Pseudomonas aeruginosa PA1128 (Probable transcriptional regulator)

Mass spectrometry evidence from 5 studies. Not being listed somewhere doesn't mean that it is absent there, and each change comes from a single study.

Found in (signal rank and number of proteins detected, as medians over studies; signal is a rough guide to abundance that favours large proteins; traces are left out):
cultured cells	no. 2200 of 3400 (4 studies, 1500 to 2600)
cultured cells (Pseudomonas aeruginosa with Pseudomonas phage WCHPA-P1)	no. 2300 of 3400 (1 study)

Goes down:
piperacillin (4 h) vs untreated 4 h control — Pseudomonas aeruginosa clinical isolate LESB58 grown in cation-adjusted Mueller-Hinton broth — 2-fold (n=4)